Title: Arabidopsis thaliana Chloroplast stem-loop binding protein of 41 kDa b, chloroplastic (CSP41B) [Q9SA52]

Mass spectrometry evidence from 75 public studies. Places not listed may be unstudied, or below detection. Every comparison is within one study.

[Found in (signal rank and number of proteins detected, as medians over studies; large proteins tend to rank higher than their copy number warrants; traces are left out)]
* shoot: #62 of 4400 (5 studies, 33 to 130)
* rosette: #51 of 2500 (5 studies, 31 to 64)
* leaf: #53 of 2300 (16 studies, middle half 34 to 80)
* seedling (Arabidopsis thaliana with Actinacidiphila bryophytorum): #54 of 2400 (1 study)
* seedling (Arabidopsis thaliana with Actinacidiphila cocklensis): #59 of 2400 (1 study)
* leaf epidermis (Arabidopsis thaliana with Fusarium graminearum): #84 of 3600 (1 study)
* leaf epidermis: #88 of 3700 (1 study)
* seedling: #94 of 3800 (19 studies, middle half 61 to 270)
* whole plant: #130 of 4500 (4 studies, 20 to 460)
* mature pollen: #770 of 3700 (1 study)
* leaf trichomes: #540 of 940 (1 study)
* phyllosphere (Methylobacterium extorquens with Arabidopsis thaliana): #1400 of 2200 (1 study)
* root: #2900 of 6600 (3 studies, 1100 to 4100)

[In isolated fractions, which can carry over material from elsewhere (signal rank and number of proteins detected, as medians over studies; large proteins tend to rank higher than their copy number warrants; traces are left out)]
* leaf, chloroplasts: #42 of 1400 (1 study)
* leaf, apoplastic fluid: #49 of 1300 (1 study)
* leaf, cell wall: #81 of 2300 (1 study)
* leaf nuclei, nuclear extract: #72 of 1600 (1 study)
* rosette, apoplast: #58 of 820 (1 study)
* leaf apoplast, apoplastic fluid: #80 of 1400 (2 studies, 52 to 110)
* leaf apoplast, apoplastic fluid (Arabidopsis thaliana with Albugo candida): #100 of 2000 (1 study)
* leaf, membranes: #110 of 2000 (2 studies, 59 to 150)
* leaf apoplast, apoplastic fluid (Arabidopsis thaliana with Albugo laibachii): #110 of 2000 (1 study)
* shoot, thylakoids: #150 of 2600 (1 study)
* cotyledon, soluble fraction: #150 of 1800 (1 study)
* leaf, thylakoid membranes: #230 of 1500 (2 studies, 190 to 280)
* inflorescence, nuclei-enriched extract: #900 of 3200 (1 study)

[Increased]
* YFP-AFP2 overexpression vs dwa1 dwa2 double mutant, both in dwa1 dwa2 background, in dry seeds of Arabidopsis thaliana: 7.1× (n=3)
* top1top2 double knockout vs wild type Col-0, in endogenous peptides extracted from leaves of 6-week-old Arabidopsis thaliana plants: 2.9× (n=3)
* 72 h vs 48 h after imbibition, in seeds of Arabidopsis thaliana Col-0: 10× (n=3)
* 8 h white light vs 0 h (etiolated), in whole seedlings of Arabidopsis thaliana Col-0 grown 3 days in the dark: 1.7× (n=3)
* 12 h white light vs 0 h (etiolated), in whole seedlings of Arabidopsis thaliana Col-0 grown 3 days in the dark: 2.3× (n=3)
* 24 h white light vs 0 h (etiolated), in whole seedlings of Arabidopsis thaliana Col-0 grown 3 days in the dark: 8× (n=3)
* 48 h white light vs 0 h (etiolated), in whole seedlings of Arabidopsis thaliana Col-0 grown 3 days in the dark: 15× (n=3); this study has 2 more such comparisons
* light-grown vs dark-grown, in Arabidopsis thaliana cell suspension cultures: quantified only in light (n=4)

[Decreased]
* combined high light and chilling stress (72 h) vs control conditions, in Col-0, in rosette leaves of Arabidopsis thaliana Col-0 plants: 1.5× (n=3)
* simultaneous copper and iron deficiency vs control, in rosette leaves of hydroponically grown Arabidopsis thaliana Col-0 plants: 1.5× (n=4)
* pNHP1 line vs wild type, in leaves of 28-day-old Arabidopsis thaliana plants: 1.6× (n=3)
* pNHP2 line vs wild type, in leaves of 28-day-old Arabidopsis thaliana plants: 1.6× (n=3)
* gun1-101 clpc1 double mutant (20 days) vs wild type (11 days), in seedlings of Arabidopsis thaliana Col-0: 2× (n=3)
* bpg2 mutant with heterozygous uS10c deletion vs wild type, in 3-day-old Arabidopsis thaliana seedlings: 2.5× (n=3)
* 150 mM NaCl for 2 days vs untreated, in Col-0, in seedlings of Arabidopsis thaliana Col-0: 2.2× (n=3)
* lincomycin vs untreated, in Col-0, in 6-day-old Arabidopsis thaliana Col-0 seedlings: 85× (n=3)
* lincomycin vs untreated, in gun1-102 mutant, in 6-day-old Arabidopsis thaliana gun1-102 mutant seedlings: 80× (n=3)
* var1-1 mutant vs wild type, under cold stress at 12 °C, in whole Arabidopsis thaliana plants: 4× (n=3)
* carbon starvation vs control with carbon, in Arabidopsis thaliana Col-0 plants: 1.5× (n=4)
* nitrogen starvation vs control with nitrogen, in Arabidopsis thaliana Col-0 plants: 3× (n=4)
* carbon starvation vs control with carbon, in atg5 knockout, in Arabidopsis thaliana plants: 2.3× (n=4)
* nitrogen starvation vs control with nitrogen, in atg5 knockout, in Arabidopsis thaliana plants: 7.1× (n=4); this study has 4 more such comparisons

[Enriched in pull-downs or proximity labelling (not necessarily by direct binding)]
* YFP-PAD4 pull-down vs YFP alone, in GFP-trap pull-downs from rosette leaves of Arabidopsis thaliana 6 h after Pf0-1 avrRps4 infiltration: 2.1× (n=4)
* SAG101-YFP pull-down vs YFP alone, in GFP-trap pull-downs from rosette leaves of Arabidopsis thaliana 6 h after Pf0-1 avrRps4 infiltration: 2× (n=4)
* YFP-RH3 pull-down vs untransformed control, Pst DC3000 hrcC- inoculated, in anti-GFP pull-downs from leaves of adult Arabidopsis thaliana plants inoculated with Pseudomonas syringae pv. tomato DC3000 hrcC-: 4.2× (n=3)
* SWP73A-YFP pull-down vs YFP-only control, in anti-GFP pull-downs from three-week-old Arabidopsis thaliana plants: 2.4× (n=6)
* TML-GFP pull-down vs Col-0 control pull-down, in anti-GFP pull-downs from 5-day-old Arabidopsis thaliana seedlings: 2.5× (n=3)
* ERC1-TurboID pull-down vs TurboID alone, in streptavidin pull-downs of biotinylated proteins from Arabidopsis thaliana seedlings expressing TurboID: 2.8× (n=3)
* 5PCP-InsP5 bead pull-down vs control beads, in shoots of 3-week-old Arabidopsis thaliana seedlings: 2.9× (n=2)

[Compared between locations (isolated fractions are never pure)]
* purified trichomes vs trichome-depleted leaf, in Arabidopsis thaliana: 58× lower (n=4)